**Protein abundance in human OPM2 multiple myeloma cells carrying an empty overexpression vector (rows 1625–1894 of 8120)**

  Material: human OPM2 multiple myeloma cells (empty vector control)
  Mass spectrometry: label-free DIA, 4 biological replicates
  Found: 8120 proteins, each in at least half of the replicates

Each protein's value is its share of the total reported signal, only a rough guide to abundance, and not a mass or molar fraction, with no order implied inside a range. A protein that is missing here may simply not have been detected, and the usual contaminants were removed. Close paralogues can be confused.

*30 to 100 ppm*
Aladin (AAAS) [Q9NRG9]; ATP-binding cassette sub-family D member 3 (ABCD3) [P28288]; Activator of basal transcription 1 (ABT1) [Q9ULW3]; Cytoplasmic aconitate hydratase (ACO1) [P21399]; Acylphosphatase-1 (ACYP1) [P07311]; Alkyldihydroxyacetonephosphate synthase, peroxisomal (AGPS) [O00116]; GTP:AMP phosphotransferase AK3, mitochondrial (AK3) [Q9UIJ7]; Mitochondrial 10-formyltetrahydrofolate dehydrogenase (ALDH1L2) [Q3SY69]; Methylmalonate-semialdehyde/malonate-semialdehyde dehydrogenase [acylating], mitochondrial (ALDH6A1) [Q02252]; Annexin A6 (ANXA6) [P08133]; AP-1 complex subunit gamma-1 (AP1G1) [O43747]; Methylthioribulose-1-phosphate dehydratase (APIP) [Q96GX9]; ADP-ribosylation factor GTPase-activating protein 2 (ARFGAP2) [Q8N6H7].
Rho GTPase-activating protein 17 (ARHGAP17) [Q68EM7]; AT-rich interactive domain-containing protein 1A (ARID1A) [O14497]; ADP-ribosylation factor-like protein 8B (ARL8B) [Q9NVJ2]; Damage-control phosphatase ARMT1 (ARMT1) [Q9H993]; ATPase family AAA domain-containing protein 3A (ATAD3A) [Q9NVI7]; Endoplasmic reticulum transmembrane helix translocase (ATP13A1) [Q9HD20]; ATP synthase peripheral stalk subunit b, mitochondrial (ATP5PB) [P24539]; BPTF-associated chromatin complex component 1 (BACC1) [Q8IXM2]; Ribosome biogenesis protein BOP1 (BOP1) [Q14137]; Bromodomain-containing protein 4 (BRD4) [O60885]; Ribosome biogenesis protein BRX1 homolog (BRIX1) [Q8TDN6]; BRO1 domain-containing protein BROX (BROX) [Q5VW32]; Bystin (BYSL) [Q13895].
eIF5-mimic protein 1 (BZW2) [Q9Y6E2]; Ester hydrolase C11orf54 (C11orf54) [Q9H0W9]; Calcium-binding protein 39 (CAB39) [Q9Y376]; Caspase-1 (CASP1) [P29466]; Carbonyl reductase [NADPH] 1 (CBR1) [P16152]; CD2 antigen cytoplasmic tail-binding protein 2 (CD2BP2) [O95400]; CD81 antigen (CD81) [P60033]; Cyclin-dependent kinase 2 (CDK2) [P24941]; CCAAT/enhancer-binding protein zeta (CEBPZ) [Q03701]; Chitinase domain-containing protein 1 (CHID1) [Q9BWS9]; Cytosolic iron-sulfur assembly component 2B (CIAO2B) [Q9Y3D0]; CCR4-NOT transcription complex subunit 1 (CNOT1) [A5YKK6]; Bifunctional coenzyme A synthase (COASY) [Q13057].
Procollagen galactosyltransferase 1 (COLGALT1) [Q8NBJ5]; Coatomer subunit gamma-2 (COPG2) [Q9UBF2]; COP9 signalosome complex subunit 2 (COPS2) [P61201]; COP9 signalosome complex subunit 5 (COPS5) [Q92905]; COP9 signalosome complex subunit 6 (COPS6) [Q7L5N1]; Cytochrome c oxidase copper chaperone (COX17) [Q14061]; Cytochrome c oxidase subunit 7C, mitochondrial (COX7C) [P15954]; Oxygen-dependent coproporphyrinogen-III oxidase, mitochondrial (CPOX) [P36551]; Quinone oxidoreductase (CRYZ) [Q08257]; Cysteine and glycine-rich protein 1 (CSRP1) [P21291]; Cleavage stimulation factor subunit 1 (CSTF1) [Q05048]; Cystathionine gamma-lyase (CTH) [P32929]; Cullin-1 (CUL1) [Q13616].
Copper homeostasis protein cutC homolog (CUTC) [Q9NTM9]; Cytochrome c (CYCS) [P99999]; Ubiquitin carboxyl-terminal hydrolase CYLD (CYLD) [Q9NQC7]; CXXC motif containing zinc binding protein (CZIB) [Q9NWV4]; Small ribosomal subunit protein mS29 (DAP3) [P51398]; Probable ATP-dependent RNA helicase DDX47 (DDX47) [Q9H0S4]; Derlin-1 (DERL1) [Q9BUN8]; Decreased expression in renal and prostate cancer protein (DERPC) [P0CG12]; Desumoylating isopeptidase 1 (DESI1) [Q6ICB0]; 7-dehydrocholesterol reductase (DHCR7) [Q9UBM7]; Death-inducer obliterator 1 (DIDO1) [Q9BTC0]; DnaJ homolog subfamily A member 3, mitochondrial (DNAJA3) [Q96EY1]; DnaJ homolog subfamily B member 11 (DNAJB11) [Q9UBS4].
DnaJ homolog subfamily C member 9 (DNAJC9) [Q8WXX5]; Deoxyribonuclease-2-alpha (DNASE2) [O00115]; Docking protein 2 (DOK2) [O60496]; Zinc finger protein ubi-d4 (DPF2) [Q92785]; Probable rRNA-processing protein EBP2 (EBNA1BP2) [Q99848]; 3-beta-hydroxysteroid-Delta(8),Delta(7)-isomerase (EBP) [Q15125]; Enoyl-CoA delta isomerase 2 (ECI2) [O75521]; ER degradation-enhancing alpha-mannosidase-like protein 3 (EDEM3) [Q9BZQ6]; EEF1A lysine methyltransferase 1 (EEF1AKMT1) [Q8WVE0]; Eukaryotic translation elongation factor 1 epsilon-1 (EEF1E1) [O43324]; ETS-related transcription factor Elf-1 (ELF1) [P32519]; Engulfment and cell motility protein 1 (ELMO1) [Q92556]; ER membrane protein complex subunit 1 (EMC1) [Q8N766].
ER membrane protein complex subunit 2 (EMC2) [Q15006]; Exosome complex component CSL4 (EXOSC1) [Q9Y3B2]; Exosome complex component 10 (EXOSC10) [Q01780]; Exosome complex component RRP4 (EXOSC2) [Q13868]; Exosome complex component RRP41 (EXOSC4) [Q9NPD3]; Exosome complex component RRP46 (EXOSC5) [Q9NQT4]; Constitutive coactivator of PPAR-gamma-like protein 1 (FAM120A) [Q9NZB2]; Peptidyl-prolyl cis-trans isomerase FKBP11 (FKBP11) [Q9NYL4]; Fascin (FSCN1) [Q16658]; Elongation factor G, mitochondrial (GFM1) [Q96RP9]; Gamma-glutamylcyclotransferase (GGCT) [O75223]; Glucocorticoid-induced transcript 1 protein (GLCCI1) [Q86VQ1]; Mannose-1-phosphate guanylyltransferase catalytic subunit beta (GMPPB) [Q9Y5P6].
Guanine nucleotide-binding protein G(I)/G(S)/G(T) subunit beta-2 (GNB2) [P62879]; Guanine nucleotide-binding protein G(I)/G(S)/G(O) subunit gamma-7 (GNG7) [O60262]; Guanine nucleotide-binding protein-like 1 (GNL1) [P36915]; Golgi phosphoprotein 3 (GOLPH3) [Q9H4A6]; Gephyrin (GPHN) [Q9NQX3]; G-patch domain and KOW motifs-containing protein (GPKOW) [Q92917]; COP9 signalosome complex subunit 1 (GPS1) [Q13098]; Growth factor receptor-bound protein 2 (GRB2) [P62993]; Beta-adrenergic receptor kinase 1 (GRK2) [P25098]; GTP-binding protein 4 (GTPBP4) [Q9BZE4]; Glycogenin-1 (GYG1) [P46976]; HBS1-like protein (HBS1L) [Q9Y450]; HEAT repeat-containing protein 1 (HEATR1) [Q9H583].
HEAT repeat-containing protein 3 (HEATR3) [Q7Z4Q2]; HLA class I histocompatibility antigen, alpha chain G (HLA-G) [P17693]; Signal peptide peptidase (HM13) [Q8TCT9]; Porphobilinogen deaminase (HMBS) [P08397]; Putative heat shock 70 kDa protein 7 (HSPA7) [P48741]; Huntingtin-interacting protein K (HYPK) [Q9NX55]; Isopentenyl-diphosphate Delta-isomerase 1 (IDI1) [Q13907]; 2-hydroxyacyl-CoA lyase 2 (ILVBL) [A1L0T0]; U3 small nucleolar ribonucleoprotein protein IMP4 (IMP4) [Q96G21]; Inositol monophosphatase 1 (IMPA1) [P29218]; Inositol polyphosphate-4-phosphatase type I A (INPP4A) [Q96PE3]; Phosphatidylinositol 3,4,5-trisphosphate 5-phosphatase 1 (INPP5D) [Q92835]; Pre-mRNA-splicing factor ISY1 homolog (ISY1) [Q9ULR0].
Protein IWS1 homolog (IWS1) [Q96ST2]; Protein KTI12 homolog (KTI12) [Q96EK9]; EKC/KEOPS complex subunit LAGE3 (LAGE3) [Q14657]; Glutathione S-transferase LANCL1 (LANCL1) [O43813]; La-related protein 4B (LARP4B) [Q92615]; Mitochondrial proton/calcium exchanger protein (LETM1) [O95202]; DNA ligase 3 (LIG3) [P49916]; Lck-interacting transmembrane adapter 1 (LIME1) [Q9H400]; Dual specificity mitogen-activated protein kinase kinase 3 (MAP2K3) [P46734]; Mitogen-activated protein kinase 14 (MAPK14) [Q16539]; MARCKS-related protein (MARCKSL1) [P49006]; Mediator of DNA damage checkpoint protein 1 (MDC1) [Q14676]; Mediator of RNA polymerase II transcription subunit 12 (MED12) [Q93074].
Myocyte-specific enhancer factor 2C (MEF2C) [Q06413]; Myocyte-specific enhancer factor 2D (MEF2D) [Q14814]; Protein MEMO1 (MEMO1) [Q9Y316]; DNA mismatch repair protein Mlh1 (MLH1) [P40692]; MMS19 nucleotide excision repair protein homolog (MMS19) [Q96T76]; DNA-3-methyladenine glycosylase (MPG) [P29372]; Double-strand break repair protein MRE11 (MRE11) [P49959]; Large ribosomal subunit protein uL11m (MRPL11) [Q9Y3B7]; Large ribosomal subunit protein bL17m (MRPL17) [Q9NRX2]; Large ribosomal subunit protein mL49 (MRPL49) [Q13405]; Mucin-13 (MUC13) [Q9H3R2]; Unconventional myosin-Ie (MYO1E) [Q12965]; NEDD4-binding protein 1 (N4BP1) [O75113].
Gamma-soluble NSF attachment protein (NAPG) [Q99747]; NADH dehydrogenase [ubiquinone] 1 alpha subcomplex subunit 10, mitochondrial (NDUFA10) [O95299]; Cytochrome c oxidase subunit NDUFA4 (NDUFA4) [O00483]; NADH dehydrogenase [ubiquinone] 1 alpha subcomplex subunit 6 (NDUFA6) [P56556]; NADH dehydrogenase [ubiquinone] 1 beta subcomplex subunit 11, mitochondrial (NDUFB11) [Q9NX14]; NADH dehydrogenase [ubiquinone] iron-sulfur protein 4, mitochondrial (NDUFS4) [O43181]; Nuclear factor NF-kappa-B p105 subunit (NFKB1) [P19838]; Cytosolic Fe-S cluster assembly factor NUBP1 (NUBP1) [P53384]; Nuclear pore membrane glycoprotein 210 (NUP210) [Q8TEM1]; Nuclear pore complex protein Nup214 (NUP214) [P35658]; Nuclear pore complex protein Nup85 (NUP85) [Q9BW27]; Opioid growth factor receptor (OGFR) [Q9NZT2]; Origin recognition complex subunit 2 (ORC2) [Q13416].
Oxysterol-binding protein 1 (OSBP) [P22059]; Esterase OVCA2 (OVCA2) [Q8WZ82]; Proteasomal ATPase-associated factor 1 (PAAF1) [Q9BRP4]; Pterin-4-alpha-carbinolamine dehydratase (PCBD1) [P61457]; mRNA (2'-O-methyladenosine-N(6)-)-methyltransferase (PCIF1) [Q9H4Z3]; Phosphoenolpyruvate carboxykinase [GTP], mitochondrial (PCK2) [Q16822]; Ethanolamine-phosphate cytidylyltransferase (PCYT2) [Q99447]; Sister chromatid cohesion protein PDS5 homolog A (PDS5A) [Q29RF7]; Chronophin (PDXP) [Q96GD0]; Proline-, glutamic acid- and leucine-rich protein 1 (PELP1) [Q8IZL8]; Pescadillo homolog (PES1) [O00541]; Peroxisomal biogenesis factor 19 (PEX19) [P40855]; Peptidyl-prolyl cis-trans isomerase NIMA-interacting 4 (PIN4) [Q9Y237].
Cytosolic phospholipase A2 (PLA2G4A) [P47712]; Plastin-3 (PLS3) [P13797]; Plexin-B2 (PLXNB2) [O15031]; Mitochondrial-processing peptidase subunit beta (PMPCB) [O75439]; DNA polymerase delta subunit 2 (POLD2) [P49005]; DNA-directed RNA polymerases I and III subunit RPAC2 (POLR1D) [P0DPB6]; DNA-directed RNA polymerase II subunit RPB3 (POLR2C) [P19387]; DNA-directed RNA polymerases I, II, and III subunit RPABC2 (POLR2F) [P61218]; DNA-directed RNA polymerase II subunit RPB9 (POLR2I) [P36954]; DNA-directed RNA polymerases I, II, and III subunit RPABC5 (POLR2L) [P62875]; Peptidyl-prolyl cis-trans isomerase-like 3 (PPIL3) [Q9H2H8]; Serine/threonine-protein phosphatase 4 catalytic subunit (PPP4C) [P60510]; Guanine nucleotide-exchange factor SEC12 (PREB) [Q9HCU5].
Prolyl endopeptidase-like (PREPL) [Q4J6C6]; DNA-directed primase/polymerase protein (PRIMPOL) [Q96LW4]; Interferon-inducible double-stranded RNA-dependent protein kinase activator A (PRKRA) [O75569]; Pre-mRNA-splicing factor 38A (PRPF38A) [Q8NAV1]; Proteasome subunit beta type-3 (PSMB3) [P49720]; Proteasome subunit beta type-6 (PSMB6) [P28072]; Proteasome subunit beta type-7 (PSMB7) [Q99436]; 26S proteasome non-ATPase regulatory subunit 5 (PSMD5) [Q16401]; Protein-tyrosine kinase 2-beta (PTK2B) [Q14289]; Pseudouridylate synthase 7 homolog (PUS7) [Q96PZ0]; Queuine tRNA-ribosyltransferase catalytic subunit 1 (QTRT1) [Q9BXR0]; Ras-related protein Rab-10 (RAB10) [P61026]; Ras-related protein Rab-4A (RAB4A) [P20338].
Ras-related protein Rab-8A (RAB8A) [P61006]; Rab-like protein 3 (RABL3) [Q5HYI8]; DNA repair protein RAD50 (RAD50) [Q92878]; RNA guanine-N7 methyltransferase activating subunit (RAMAC) [Q9BTL3]; Retinoblastoma-associated protein (RB1) [P06400]; Retinoblastoma-binding protein 5 (RBBP5) [Q15291]; Replication factor C subunit 2 (RFC2) [P35250]; Mitochondrial Rho GTPase 2 (RHOT2) [Q8IXI1]; Ribonuclease H2 subunit A (RNASEH2A) [O75792]; E3 ubiquitin-protein ligase RNF169 (RNF169) [Q8NCN4]; Ribosomal RNA processing protein 1 homolog A (RRP1) [P56182]; RNA polymerase-associated protein RTF1 homolog (RTF1) [Q92541]; Scaffold attachment factor B2 (SAFB2) [Q14151].
U4/U6.U5 tri-snRNP-associated protein 1 (SART1) [O43290]; Spliceosome associated factor 3, U4/U6 recycling protein (SART3) [Q15020]; SR-related and CTD-associated factor 8 (SCAF8) [Q9UPN6]; Protein scribble homolog (SCRIB) [Q14160]; Secernin-2 (SCRN2) [Q96FV2]; SEC23-interacting protein (SEC23IP) [Q9Y6Y8]; Superkiller complex protein 8 (SKIC8) [Q9GZS3]; Mothers against decapentaplegic homolog 2 (SMAD2) [Q15796]; Stromal membrane-associated protein 2 (SMAP2) [Q8WU79]; Structural maintenance of chromosomes protein 2 (SMC2) [O95347]; Sorting nexin-12 (SNX12) [Q9UMY4]; Sorting nexin-27 (SNX27) [Q96L92]; Sorting nexin-5 (SNX5) [Q9Y5X3].
SRSF protein kinase 1 (SRPK1) [Q96SB4]; Signal transducing adapter molecule 1 (STAM) [Q92783]; Double-stranded RNA-binding protein Staufen homolog 2 (STAU2) [Q9NUL3]; Syntaxin-7 (STX7) [O15400]; Syntaxin-binding protein 3 (STXBP3) [O00186]; Transcription elongation factor SPT5 (SUPT5H) [O00267]; Synaptophysin-like protein 1 (SYPL1) [Q16563]; Antigen peptide transporter 1 (TAP1) [Q03518]; Antigen peptide transporter 2 (TAP2) [Q03519]; Tubulin-specific chaperone E (TBCE) [Q15813]; F-box-like/WD repeat-containing protein TBL1XR1 (TBL1XR1) [Q9BZK7]; Thimet oligopeptidase (THOP1) [P52888]; Mitochondrial import inner membrane translocase subunit Tim9 (TIMM9) [Q9Y5J7].
Thymidine kinase, cytosolic (TK1) [P04183]; TLE family member 5 (TLE5) [Q08117]; Calcium load-activated calcium channel (TMCO1) [Q9UM00]; Thioredoxin-related transmembrane protein 1 (TMX1) [Q9H3N1]; Toll-interacting protein (TOLLIP) [Q9H0E2]; Mitochondrial import receptor subunit TOM40 homolog (TOMM40) [O96008]; TP53-binding protein 1 (TP53BP1) [Q12888]; Thiopurine S-methyltransferase (TPMT) [P51580]; Translocating chain-associated membrane protein 1 (TRAM1) [Q15629]; Trafficking protein particle complex subunit 3 (TRAPPC3) [O43617]; tRNA (adenine(58)-N(1))-methyltransferase catalytic subunit TRMT61A (TRMT61A) [Q96FX7]; Elongation factor Ts, mitochondrial (TSFM) [P43897]; Testis-specific Y-encoded-like protein 1 (TSPYL1) [Q9H0U9].
Tubulin beta-6 chain (TUBB6) [Q9BUF5]; Tubulin gamma-1 chain (TUBG1) [P23258]; Thymidylate synthase (TYMS) [P04818]; Ubiquitin-like modifier-activating enzyme 5 (UBA5) [Q9GZZ9]; Ubiquitin-like modifier-activating enzyme 6 (UBA6) [A0AVT1]; Ubiquitin-conjugating enzyme E2 G2 (UBE2G2) [P60604]; (E3-independent) E2 ubiquitin-conjugating enzyme (UBE2O) [Q9C0C9]; Ubiquitin carboxyl-terminal hydrolase isozyme L3 (UCHL3) [P15374]; Ubiquitin carboxyl-terminal hydrolase 28 (USP28) [Q96RU2]; Ubiquitin carboxyl-terminal hydrolase 39 (USP39) [Q53GS9]; Vacuolar protein-sorting-associated protein 25 (VPS25) [Q9BRG1]; Vacuolar protein sorting-associated protein 4A (VPS4A) [Q9UN37]; Vacuolar protein sorting-associated protein VTA1 homolog (VTA1) [Q9NP79].
WD repeat-containing protein 18 (WDR18) [Q9BV38]; WD repeat-containing protein 74 (WDR74) [Q6RFH5]; WAS/WASL-interacting protein family member 1 (WIPF1) [O43516]; Protein Wiz (WIZ) [O95785]; YLP motif-containing protein 1 (YLPM1) [P49750]; YTH domain-containing family protein 2 (YTHDF2) [Q9Y5A9]; Zinc finger CCCH-type antiviral protein 1 (ZC3HAV1) [Q7Z2W4]; Zinc finger CCHC domain-containing protein 8 (ZCCHC8) [Q6NZY4]; Zinc finger RNA-binding protein (ZFR) [Q96KR1]; Zinc finger protein 638 (ZNF638) [Q14966].